# TCA cycle acids in gastrocnemius of mice lacking muscle insulin and IGF-1 receptors versus floxed controls

Muscle-specific deletion of both the insulin receptor and the IGF-1 receptor, made with Cre-lox recombination, sharply reduces muscle mass and raises proteasomal and autophagic protein breakdown. Gastrocnemius from these double knockouts and from floxed controls, all given a saline vehicle injection, was assayed by targeted GC-MS for lactate, glutamate and TCA cycle intermediates.

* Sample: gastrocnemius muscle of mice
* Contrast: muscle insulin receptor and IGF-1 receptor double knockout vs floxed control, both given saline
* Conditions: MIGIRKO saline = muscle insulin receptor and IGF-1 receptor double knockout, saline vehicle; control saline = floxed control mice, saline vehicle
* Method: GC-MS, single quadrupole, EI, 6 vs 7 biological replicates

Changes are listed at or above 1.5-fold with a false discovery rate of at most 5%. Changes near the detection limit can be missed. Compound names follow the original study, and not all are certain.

Of 9 compounds compared, 4 were higher and 2 lower in “MIGIRKO saline” than in “control saline”.

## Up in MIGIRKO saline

| molecule | fold | consistent replicates | q |
| --- | --- | --- | --- |
| Glutamic acid | 3.1× | 6/6 | 4e-06 |
| Malic acid | 2.5× | 6/6 | 4e-06 |
| Fumaric acid | 2.2× | 6/6 | 2e-05 |
| Citric acid | 1.9× | 6/6 | 0.0002 |

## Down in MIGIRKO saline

| metabolite | fold | consistent replicates | q |
| --- | --- | --- | --- |
| 2-Oxoglutaric acid | 1.6× | 6/6 | 0.0002 |
| Lactic acid | 1.6× | 6/6 | 0.0009 |

Glutamate shows the largest rise, together with malate, fumarate and citrate, while 2-oxoglutarate and lactate are lower in the double knockouts. Faster protein breakdown could release amino acids such as glutamate, which feeds the TCA cycle. The control group may include mice floxed for the insulin receptor, the IGF-1 receptor or both.